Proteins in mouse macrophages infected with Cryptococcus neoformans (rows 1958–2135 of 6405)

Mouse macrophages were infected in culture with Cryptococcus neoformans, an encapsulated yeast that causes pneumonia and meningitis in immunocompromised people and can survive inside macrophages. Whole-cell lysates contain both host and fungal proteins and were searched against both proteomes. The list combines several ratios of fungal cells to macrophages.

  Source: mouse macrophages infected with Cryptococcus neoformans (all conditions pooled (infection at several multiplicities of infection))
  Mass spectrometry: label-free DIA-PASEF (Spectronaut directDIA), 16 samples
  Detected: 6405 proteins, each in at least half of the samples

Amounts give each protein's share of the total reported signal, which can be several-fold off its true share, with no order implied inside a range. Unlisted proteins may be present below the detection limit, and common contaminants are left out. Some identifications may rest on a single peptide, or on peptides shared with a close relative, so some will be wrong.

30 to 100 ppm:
Acad10; Acadsb; Acot9; ADK1 from Cryptococcus neoformans; Afg3l1; Aga; Ahctf1; Akr1c13; Akr7a2; Ankrd24; Arfgap2; Arpp19; Arrdc1.
Asl; Atxn10; Bag3; Bclaf1; Blnk; Cadm1; Cc2d1b; Cdc73; Chordc1; Cisd1; Clasp2; Clp1; Clpp.
CNA03150 from Cryptococcus neoformans; CNA06650 from Cryptococcus neoformans; CNB04930 from Cryptococcus neoformans; CNC00990 from Cryptococcus neoformans; CNC03080 from Cryptococcus neoformans; CND03280 from Cryptococcus neoformans; CND04070 from Cryptococcus neoformans; CND05910 from Cryptococcus neoformans; CNE02170 from Cryptococcus neoformans; CNI03050 from Cryptococcus neoformans; CNJ03370 from Cryptococcus neoformans; CNK02240 from Cryptococcus neoformans; Cnot1.
Commd10; Commd7; Cope; Cops2; Cops3; Cpne1; Cryzl1; Cstf3; Ctsk; Ddx10; Ddx51; Dnajb1; Dnajc3.
Dnttip2; Dpm1; Eea1; Eed; Eef1e1; EGD1 from Cryptococcus neoformans; Eif2b2; Eral1; Erap1; Ero1a; Faf2; Fam91a1; Fam98a.
Fcgr1; Fdxr; Fnbp1; Fto; Gigyf2; Glyr1; Gmip; Grhpr; Gss; H2-L; H2az1/H2az2; Hectd1; Hint2.
Hpcal1; Hyi; Icam1; Impdh1; Ist1; Jpt1; Jpt2; Lrrfip1; Mad1l1; Maea; Mgst1; Mindy1; Mob1b/Mob1a.
Mrpl3; Mrps10; Mrps27; Msh2; Ncaph; Ndrg3; Ndufb7; Nemf; Nenf; Nol7; Nop9; Nubp2; Nup107.
Ostc; Pak4; Pdcl; Pdia5; Pds5b; Pfdn5; Pfdn6; Pigs; Plekha2; Plk1; Pola2; Polr1e; Polr2h.
Polr2l; Ppih; Ppil4; Ppp4r1; Prim1; Prpsap2; Psmd8; Ptgr1; Ptpn11; Pum1; Rabggta; Rabl3; Rassf2.
Rbm10; Rbms1; Rcor1; Rel; Renbp; Rptor; Rraga; Safb2; Sart3; Sirpa; Slc12a7; Slc25a11; Slc25a24.
Smad2; Smarcb1; Smndc1; Snrpg; Snx6; Spcs2; Spcs3; Sptan1; Ssr3; Stk3; Stx4; Syne1; Syngr1.
Tars2; Tbcd; Tecpr1; Thrap3; Thtpa; Thumpd1; Timm23; Tm9sf2; Tpm1; Trip12; Tubb4a; Tubg1; Twf1.
Txn2; Unc119b; Usp8; Utp11; Vps51; Vwa8; Wdr48; Zcchc8; Znf330.